Eukaryotic translation initiation factor 3 subunit A (TIF3A1), Arabidopsis thaliana

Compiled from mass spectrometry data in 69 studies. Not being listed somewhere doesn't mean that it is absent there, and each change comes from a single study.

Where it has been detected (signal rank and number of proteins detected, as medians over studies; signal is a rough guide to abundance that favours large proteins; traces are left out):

mature pollen [no. 230 of 3700 (1 study)]
embryo [no. 190 of 1900 (1 study)]
cell suspension culture [no. 340 of 4800 (1 study)]
leaf epidermis [no. 310 of 3700 (1 study)]
leaf epidermis (Arabidopsis thaliana with Fusarium graminearum) [no. 310 of 3600 (1 study)]
whole plant [no. 480 of 4600 (5 studies, 260 to 2600)]
root [no. 690 of 5700 (6 studies, 320 to 860)]
seedling [no. 600 of 4000 (19 studies, middle half 340 to 960)]
cultured cells [no. 670 of 3500 (3 studies, 530 to 760)]
dry seed [no. 660 of 2800 (1 study)]
leaf [no. 770 of 2900 (10 studies, middle half 570 to 1200)]
seed [no. 600 of 1400 (3 studies, 480 to 620)]
shoot [no. 1200 of 4400 (5 studies, 450 to 1200)]
rosette [no. 1000 of 3100 (4 studies, 650 to 1500)]
seedling (Arabidopsis thaliana with Actinacidiphila cocklensis) [no. 1100 of 2400 (1 study)]
seedling (Arabidopsis thaliana with Actinacidiphila bryophytorum) [no. 1100 of 2400 (1 study)]

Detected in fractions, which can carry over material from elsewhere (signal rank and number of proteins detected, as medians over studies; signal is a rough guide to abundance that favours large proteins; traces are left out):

cultured cells, clathrin-coated vesicles [no. 190 of 3400 (1 study)]
inflorescence, nuclei-enriched extract [no. 210 of 3200 (1 study)]
cotyledon, soluble fraction [no. 170 of 1800 (1 study)]
seed, monosomes [no. 490 of 6300 (1 study)]
cell suspension culture, soluble fraction [no. 570 of 6000 (1 study)]
seed, polysomes [no. 570 of 5300 (1 study)]
leaf, membranes [no. 360 of 2000 (2 studies, 91 to 620)]
chloroplasts [no. 480 of 3700 (1 study)]
leaf nuclei, nuclear extract [no. 390 of 1600 (1 study)]
root, plasma membrane [no. 980 of 4800 (1 study)]

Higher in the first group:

pNHP1 line vs wild type [leaves of 28-day-old Arabidopsis thaliana plants]: 1.7-fold (n=3)
26 h vs 6 h after imbibition [seeds of Arabidopsis thaliana Col-0]: 2.2-fold (n=3)
48 h phosphate resupply vs continued phosphate starvation [shoots of Arabidopsis thaliana seedlings]: 1.7-fold (n=4)

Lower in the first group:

72 h vs 48 h after imbibition [seeds of Arabidopsis thaliana Col-0]: 1.7-fold (n=3)
carbon starvation vs control with carbon [Arabidopsis thaliana Col-0 plants]: 1.8-fold (n=4)
nitrogen starvation vs control with nitrogen, in atg7 knockout [Arabidopsis thaliana plants]: 1.9-fold (n=4)
carbon starvation vs control with carbon, in atg8 nine-gene mutant [Arabidopsis thaliana plants]: 1.5-fold (n=4)

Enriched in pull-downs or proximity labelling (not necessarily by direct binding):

YFP-RH3 pull-down vs untransformed control, Pst DC3000 hrcC- inoculated [anti-GFP pull-downs from leaves of adult Arabidopsis thaliana plants inoculated with Pseudomonas syringae pv. tomato DC3000 hrcC-]: 3.8-fold (n=3)
SWP73B-YFP pull-down vs YFP-only control [anti-GFP pull-downs from three-week-old Arabidopsis thaliana plants]: 3.1-fold (n=6)
CRWN1-TurboID pull-down vs wild-type control [streptavidin pull-downs from one-week-old Arabidopsis thaliana seedlings]: 2.1-fold (n=3)

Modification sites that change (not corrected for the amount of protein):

K137 ubiquitination (K-ε-GG) (Q9LD55): dexamethasone (10 µM, 6 h, VND7 induction) vs mock, in VND7-VP16-GR line [10-day-old Arabidopsis thaliana seedlings]: 2.4-fold higher (n=4)